# folE1 (GTP cyclohydrolase 1 1), Pseudomonas putida

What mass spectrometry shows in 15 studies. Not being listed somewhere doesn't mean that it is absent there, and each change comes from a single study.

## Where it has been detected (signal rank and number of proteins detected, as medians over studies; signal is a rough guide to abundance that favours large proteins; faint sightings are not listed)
  cultured cells [rank 890 of 2000 (15 studies, middle half 760 to 960)]

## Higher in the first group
  acetate vs glucose as carbon source [Pseudomonas putida KT2440 wild-type strain cultures]: 1.6× (n=3)
  gacA E197K and fabB L77P double mutant vs parental strain, both grown in 100 mM acetate [genome-reduced Pseudomonas putida KT2440 SEM1.4 cells grown on acetate minimal medium]: 1.7× (n=4)